Rattus norvegicus CDKI protein long isoform (Cdkn1c)

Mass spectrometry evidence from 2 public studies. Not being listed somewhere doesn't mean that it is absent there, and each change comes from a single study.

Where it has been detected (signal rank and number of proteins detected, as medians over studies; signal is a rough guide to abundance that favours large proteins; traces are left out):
• primitive heart tube — rank 1200 of 7100 (1 study)
• heart primordium — rank 3800 of 7200 (1 study)

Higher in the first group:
• neonatal rat ventricular myocytes in culture | Tbx18 transduction vs GFP transduction | 2-fold (n=5)